CCR4-2 Carbon catabolite repressor protein 4 homolog 2 in Arabidopsis thaliana

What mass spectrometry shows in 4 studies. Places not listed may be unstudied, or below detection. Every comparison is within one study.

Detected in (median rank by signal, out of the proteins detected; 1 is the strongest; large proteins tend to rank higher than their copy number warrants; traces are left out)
seed; rank 5100 of 7800 (1 study)
whole plant; rank 7000 of 10000 (1 study)

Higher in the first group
Arabidopsis thaliana plants | nitrogen starvation vs control with nitrogen, in atg7 knockout | quantified only in atg7 N starvation (n=4)

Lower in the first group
seeds of Arabidopsis thaliana accession Cvi-0 vs seeds of Arabidopsis thaliana accession Col-0 | Cvi-0 vs Col-0, imbibed seeds, polysomal fraction | 5.2× (n=3)